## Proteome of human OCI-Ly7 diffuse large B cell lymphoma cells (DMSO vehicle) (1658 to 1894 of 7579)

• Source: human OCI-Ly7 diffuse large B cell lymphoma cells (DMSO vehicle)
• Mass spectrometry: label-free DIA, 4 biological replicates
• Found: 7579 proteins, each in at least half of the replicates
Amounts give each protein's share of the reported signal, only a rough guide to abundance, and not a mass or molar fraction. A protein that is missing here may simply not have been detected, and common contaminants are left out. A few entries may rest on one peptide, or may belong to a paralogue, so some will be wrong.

• USP7, Ubiquitin carboxyl-terminal hydrolase 7	68 ppm
• NCOA5, Nuclear receptor coactivator 5	68 ppm
• ZNF638, Zinc finger protein 638	68 ppm
• PDS5A, Sister chromatid cohesion protein PDS5 homolog A	68 ppm
• PRKACB/PRKACA, cAMP-dependent protein kinase catalytic subunit beta	68 ppm
• YLPM1, YLP motif-containing protein 1	68 ppm
• IDE, Insulin-degrading enzyme	68 ppm
• CHD8, Chromodomain-helicase-DNA-binding protein 8	68 ppm
• TMEM97, Sigma intracellular receptor 2	68 ppm
• ATAD3A, ATPase family AAA domain-containing protein 3A	68 ppm
• MRPS18B, Small ribosomal subunit protein mS40	68 ppm
• UFL1, E3 UFM1-protein ligase 1	68 ppm
• WDHD1, WD repeat and HMG-box DNA-binding protein 1	67 ppm
• AHCYL1/AHCYL2, S-adenosylhomocysteine hydrolase-like protein 1	67 ppm
• CAPZA2, F-actin-capping protein subunit alpha-2	67 ppm
• MRPL9, Large ribosomal subunit protein bL9m	67 ppm
• TMEM123, Porimin	67 ppm
• EIF2B1, Translation initiation factor eIF2B subunit alpha	67 ppm
• MFAP1, Microfibrillar-associated protein 1	67 ppm
• GINS3, DNA replication complex GINS protein PSF3	67 ppm
• C11orf98, Uncharacterized protein C11orf98	67 ppm
• USP11, Ubiquitin carboxyl-terminal hydrolase 11	67 ppm
• C1D, Nuclear nucleic acid-binding protein C1D	67 ppm
• POLR2A, DNA-directed RNA polymerase II subunit RPB1	67 ppm
• DLGAP5, Disks large-associated protein 5	67 ppm
• ELF1, ETS-related transcription factor Elf-1	67 ppm
• HEATR1, HEAT repeat-containing protein 1	67 ppm
• ZRANB2, Zinc finger Ran-binding domain-containing protein 2	67 ppm
• NHP2, H/ACA ribonucleoprotein complex subunit 2	67 ppm
• ATG3, Ubiquitin-like-conjugating enzyme ATG3	67 ppm
• DHX30, ATP-dependent RNA helicase DHX30	67 ppm
• NT5DC1, 5'-nucleotidase domain-containing protein 1	67 ppm
• RB1, Retinoblastoma-associated protein	67 ppm
• PYCR1, Pyrroline-5-carboxylate reductase 1, mitochondrial	66 ppm
• OS9, Protein OS-9	66 ppm
• CEP170, Centrosomal protein of 170 kDa	66 ppm
• BAZ2A, Bromodomain adjacent to zinc finger domain protein 2A	66 ppm
• FAM162A, Protein FAM162A	66 ppm
• CDK4, Cyclin-dependent kinase 4	66 ppm
• OCIAD1, OCIA domain-containing protein 1	66 ppm
• PTPN7, Tyrosine-protein phosphatase non-receptor type 7	66 ppm
• PEG10, Retrotransposon-derived protein PEG10	66 ppm
• SNX1, Sorting nexin-1	66 ppm
• PMPCA, Mitochondrial-processing peptidase subunit alpha	66 ppm
• ADSS2, Adenylosuccinate synthetase isozyme 2	66 ppm
• SNRPC, U1 small nuclear ribonucleoprotein C	66 ppm
• MTAP, S-methyl-5'-thioadenosine phosphorylase	66 ppm
• SCAMP3, Secretory carrier-associated membrane protein 3	66 ppm
• PDCL3, Phosducin-like protein 3	66 ppm
• BRD4/BRD2, Bromodomain-containing protein 4	66 ppm
• PDK3, [Pyruvate dehydrogenase (acetyl-transferring)] kinase isozyme 3, mitochondrial	65 ppm
• CEP97, Centrosomal protein of 97 kDa	65 ppm
• EXOSC2, Exosome complex component RRP4	65 ppm
• ZNF598, E3 ubiquitin-protein ligase ZNF598	65 ppm
• PELP1, Proline-, glutamic acid- and leucine-rich protein 1	65 ppm
• PPP1R10, Serine/threonine-protein phosphatase 1 regulatory subunit 10	65 ppm
• CD2BP2, CD2 antigen cytoplasmic tail-binding protein 2	65 ppm
• SERINC5, Serine incorporator 5	65 ppm
• GRK2, Beta-adrenergic receptor kinase 1	65 ppm
• CSTF2, Cleavage stimulation factor subunit 2	65 ppm
• NMD3, 60S ribosomal export protein NMD3	65 ppm
• UTP6, U3 small nucleolar RNA-associated protein 6 homolog	64 ppm
• IPO8, Importin-8	64 ppm
• PPP2R2A/PPP2R2C, Serine/threonine-protein phosphatase 2A 55 kDa regulatory subunit B alpha isoform	64 ppm
• ENO2, Gamma-enolase	64 ppm
• HSPA14, Heat shock 70 kDa protein 14	64 ppm
• DDX24, ATP-dependent RNA helicase DDX24	64 ppm
• SEC11A, Signal peptidase complex catalytic subunit SEC11A	64 ppm
• YEATS2, YEATS domain-containing protein 2	64 ppm
• HIRIP3, HIRA-interacting protein 3	64 ppm
• RSU1, Ras suppressor protein 1	64 ppm
• PLEK, Pleckstrin	64 ppm
• RBM26, RNA-binding protein 26	64 ppm
• FKBP15, FK506-binding protein 15	64 ppm
• ERLIN2/ERLIN1, Erlin-2	64 ppm
• CLN6, Ceroid-lipofuscinosis neuronal protein 6	64 ppm
• HARS2/HARS1, Histidine--tRNA ligase, mitochondrial	64 ppm
• MAP9, Microtubule-associated protein 9	64 ppm
• MRPL14, Large ribosomal subunit protein uL14m	64 ppm
• NCAPG2, Condensin-2 complex subunit G2	64 ppm
• ABI1, Abl interactor 1	64 ppm
• NIPSNAP3A, Protein NipSnap homolog 3A	64 ppm
• TRRAP, Transformation/transcription domain-associated protein	64 ppm
• VPS4A, Vacuolar protein sorting-associated protein 4A	64 ppm
• UBLCP1, Ubiquitin-like domain-containing CTD phosphatase 1	64 ppm
• CORO7, Coronin-7	64 ppm
• TRMT1, tRNA (guanine(26)-N(2))-dimethyltransferase	63 ppm
• CPSF3, Cleavage and polyadenylation specificity factor subunit 3	63 ppm
• FANCI, Fanconi anemia group I protein	63 ppm
• APBB1IP/RAPH1, Amyloid beta A4 precursor protein-binding family B member 1-interacting protein	63 ppm
• F11R, Junctional adhesion molecule A	63 ppm
• CDK11B/CDK11A, Cyclin-dependent kinase 11B	63 ppm
• MORF4L1, Mortality factor 4-like protein 1	63 ppm
• NSDHL, Sterol-4-alpha-carboxylate 3-dehydrogenase, decarboxylating	63 ppm
• NDUFA12, NADH dehydrogenase [ubiquinone] 1 alpha subcomplex subunit 12	63 ppm
• OGDH/OGDHL, 2-oxoglutarate dehydrogenase complex component E1	63 ppm
• CHMP4A, Charged multivesicular body protein 4a	63 ppm
• RAB21, Ras-related protein Rab-21	63 ppm
• MRE11, Double-strand break repair protein MRE11	62 ppm
• RCOR3, REST corepressor 3	62 ppm
• ATP6V1C1, V-type proton ATPase subunit C 1	62 ppm
• MRPL44, Large ribosomal subunit protein mL44	62 ppm
• RAD23A, UV excision repair protein RAD23 homolog A	62 ppm
• NAPA/NAPB, Alpha-soluble NSF attachment protein	62 ppm
• GCA, Grancalcin	62 ppm
• CHERP, Calcium homeostasis endoplasmic reticulum protein	62 ppm
• GMPPB, Mannose-1-phosphate guanylyltransferase catalytic subunit beta	62 ppm
• KIF2C, Kinesin-like protein KIF2C	62 ppm
• SKP2, S-phase kinase-associated protein 2	62 ppm
• SMC1B, Structural maintenance of chromosomes protein 1B	62 ppm
• HACD3, Very-long-chain (3R)-3-hydroxyacyl-CoA dehydratase 3	62 ppm
• ABHD10, Palmitoyl-protein thioesterase ABHD10, mitochondrial	62 ppm
• JPT2, Jupiter microtubule associated homolog 2	62 ppm
• OPA1, Dynamin-like GTPase OPA1, mitochondrial	62 ppm
• FASTKD1, FAST kinase domain-containing protein 1, mitochondrial	62 ppm
• ZC3H18, Zinc finger CCCH domain-containing protein 18	62 ppm
• PPT1, Palmitoyl-protein thioesterase 1	62 ppm
• BCAS2, Pre-mRNA-splicing factor SPF27	62 ppm
• NCF4, Neutrophil cytosol factor 4	62 ppm
• CORO1B, Coronin-1B	62 ppm
• NDUFV2, NADH dehydrogenase [ubiquinone] flavoprotein 2, mitochondrial	61 ppm
• PPIH, Peptidyl-prolyl cis-trans isomerase H	61 ppm
• ADA, Adenosine deaminase	61 ppm
• TMF1, TATA element modulatory factor	61 ppm
• SEH1L, Nucleoporin SEH1	61 ppm
• TK1, Thymidine kinase, cytosolic	61 ppm
• UAP1, UDP-N-acetylhexosamine pyrophosphorylase	61 ppm
• KIF15, Kinesin-like protein KIF15	61 ppm
• LCMT1, Leucine carboxyl methyltransferase 1	61 ppm
• NSMCE1, Non-structural maintenance of chromosomes element 1 homolog	61 ppm
• USP13, Ubiquitin carboxyl-terminal hydrolase 13	61 ppm
• NOP53, Ribosome biogenesis protein NOP53	61 ppm
• RHOG, Rho-related GTP-binding protein RhoG	61 ppm
• POLR1C, DNA-directed RNA polymerases I and III subunit RPAC1	61 ppm
• ASH2L, Set1/Ash2 histone methyltransferase complex subunit ASH2	61 ppm
• SOD2, Superoxide dismutase [Mn], mitochondrial	61 ppm
• BABAM1, BRISC and BRCA1-A complex member 1	61 ppm
• ZGPAT, Zinc finger CCCH-type with G patch domain-containing protein	60 ppm
• UBE2O, (E3-independent) E2 ubiquitin-conjugating enzyme	60 ppm
• SMN1, Survival motor neuron protein	60 ppm
• GATAD2B, Transcriptional repressor p66-beta	60 ppm
• FASTKD2, FAST kinase domain-containing protein 2, mitochondrial	60 ppm
• CAMSAP1, Calmodulin-regulated spectrin-associated protein 1	60 ppm
• SYVN1, E3 ubiquitin-protein ligase synoviolin	60 ppm
• THEM6, Protein THEM6	60 ppm
• IGBP1, Immunoglobulin-binding protein 1	60 ppm
• KIFC1, Kinesin-like protein KIFC1	60 ppm
• MAPK1, Mitogen-activated protein kinase 1	60 ppm
• BET1, BET1 homolog	60 ppm
• AP2B1, AP-2 complex subunit beta	60 ppm
• NOP14, Nucleolar protein 14	60 ppm
• NDUFAF3, NADH dehydrogenase [ubiquinone] 1 alpha subcomplex assembly factor 3	60 ppm
• TNPO3, Transportin-3	60 ppm
• RRBP1, Ribosome-binding protein 1	60 ppm
• IREB2, Iron-responsive element-binding protein 2	60 ppm
• TUBB2A, Tubulin beta-2A chain	60 ppm
• DDX42, ATP-dependent RNA helicase DDX42	60 ppm
• STAT1, Signal transducer and activator of transcription 1-alpha/beta	60 ppm
• SYNGR2, Synaptogyrin-2	60 ppm
• FUBP3, Far upstream element-binding protein 3	59 ppm
• RNF40, E3 ubiquitin-protein ligase BRE1B	59 ppm
• SCO2, Protein SCO2 homolog, mitochondrial	59 ppm
• VPS53, Vacuolar protein sorting-associated protein 53 homolog	59 ppm
• ERGIC2, Endoplasmic reticulum-Golgi intermediate compartment protein 2	59 ppm
• VPREB3, Pre-B lymphocyte protein 3	59 ppm
• ACSL3, Fatty acid CoA ligase Acsl3	59 ppm
• LANCL1, Glutathione S-transferase LANCL1	59 ppm
• CTSS, Cathepsin S	59 ppm
• DNAJA3, DnaJ homolog subfamily A member 3, mitochondrial	59 ppm
• NOL6, Nucleolar protein 6	59 ppm
• TRMT1L, tRNA (guanine(27)-N(2))-dimethyltransferase	59 ppm
• ARPC5L, Actin-related protein 2/3 complex subunit 5-like protein	59 ppm
• PLAA, Phospholipase A-2-activating protein	59 ppm
• KDM1A, Lysine-specific histone demethylase 1A	59 ppm
• IVD, Isovaleryl-CoA dehydrogenase, mitochondrial	59 ppm
• TARBP2, RISC-loading complex subunit TARBP2	59 ppm
• HK2, Hexokinase-2	59 ppm
• NDUFAF4, NADH dehydrogenase [ubiquinone] 1 alpha subcomplex assembly factor 4	59 ppm
• UBE2L6, Ubiquitin/ISG15-conjugating enzyme E2 L6	59 ppm
• TLN2, Talin-2	58 ppm
• IK, Protein Red	58 ppm
• SUCLG2, Succinate--CoA ligase [GDP-forming] subunit beta, mitochondrial	58 ppm
• TRIM22, E3 ubiquitin-protein ligase TRIM22	58 ppm
• DDX20, Probable ATP-dependent RNA helicase DDX20	58 ppm
• CAPNS1/CAPNS2, Calpain small subunit 1	58 ppm
• NIPSNAP1/NIPSNAP2, Protein NipSnap homolog 1	58 ppm
• PRPSAP1, Phosphoribosyl pyrophosphate synthase-associated protein 1	58 ppm
• APOL3, Apolipoprotein L3	58 ppm
• YKT6, Synaptobrevin homolog YKT6	58 ppm
• MRPL22, Large ribosomal subunit protein uL22m	58 ppm
• SLC2A1, Solute carrier family 2, facilitated glucose transporter member 1	58 ppm
• PPP6R3, Serine/threonine-protein phosphatase 6 regulatory subunit 3	58 ppm
• MRPL38, Large ribosomal subunit protein mL38	58 ppm
• BDH2, Dehydrogenase/reductase SDR family member 6	58 ppm
• ANAPC7, Anaphase-promoting complex subunit 7	58 ppm
• CEBPZ, CCAAT/enhancer-binding protein zeta	58 ppm
• ARFGAP2, ADP-ribosylation factor GTPase-activating protein 2	58 ppm
• SCFD1, Sec1 family domain-containing protein 1	58 ppm
• PCLAF, PCNA-associated factor	58 ppm
• NOC4L, Nucleolar complex protein 4 homolog	58 ppm
• TPP1, Tripeptidyl-peptidase 1	58 ppm
• CYB5A, Cytochrome b5	58 ppm
• RAB6A, Ras-related protein Rab-6A	57 ppm
• DHX8/DHX15/DHX16, ATP-dependent RNA helicase DHX8	57 ppm
• PUM1/PUM2, Pumilio homolog 1	57 ppm
• DSCC1, Sister chromatid cohesion protein DCC1	57 ppm
• PPP1R7, Protein phosphatase 1 regulatory subunit 7	57 ppm
• ACTR8, Actin-related protein 8	57 ppm
• EXOSC4, Exosome complex component RRP41	57 ppm
• FAM114A2, Protein FAM114A2	57 ppm
• PLK1, Serine/threonine-protein kinase PLK1	57 ppm
• ACOT13, Acyl-coenzyme A thioesterase 13	57 ppm
• POLR2C, DNA-directed RNA polymerase II subunit RPB3	57 ppm
• ITGB1, Integrin beta-1	57 ppm
• ABCB7, Iron-sulfur clusters transporter ABCB7, mitochondrial	57 ppm
• SCAF1/PHRF1, Splicing factor, arginine/serine-rich 19	57 ppm
• RAVER1, Ribonucleoprotein PTB-binding 1	57 ppm
• NOSIP, Nitric oxide synthase-interacting protein	57 ppm
• RAP2B/RAP2C/RAP2A, Ras-related protein Rap-2b	57 ppm
• TWF2, Twinfilin-2	57 ppm
• SUCLA2, Succinate--CoA ligase [ADP-forming] subunit beta, mitochondrial	56 ppm
• DR1, Protein Dr1	56 ppm
• HMOX2, Heme oxygenase 2	56 ppm
• KPNA4/KPNA3, Importin subunit alpha-3	56 ppm
• FMNL1, Formin-like protein 1	56 ppm
• FIGNL1/VPS4A/VPS4B, Fidgetin-like protein 1	56 ppm
• KIF4A/KIF4B, Chromosome-associated kinesin KIF4A	56 ppm
• PPAN, Suppressor of SWI4 1 homolog	56 ppm
• NOB1, RNA-binding protein NOB1	56 ppm
• TRMT61A, tRNA (adenine(58)-N(1))-methyltransferase catalytic subunit TRMT61A	56 ppm
• ERO1A/ERO1B, ERO1-like protein alpha	56 ppm
• POLR2K, DNA-directed RNA polymerases I, II, and III subunit RPABC4	56 ppm
• GINS2, DNA replication complex GINS protein PSF2	56 ppm
• MAPK3/MAPK1, Mitogen-activated protein kinase 3	56 ppm
• WIPF1, WAS/WASL-interacting protein family member 1	56 ppm
• SH2B1, SH2B adapter protein 1	56 ppm
• MED18, Mediator of RNA polymerase II transcription subunit 18	56 ppm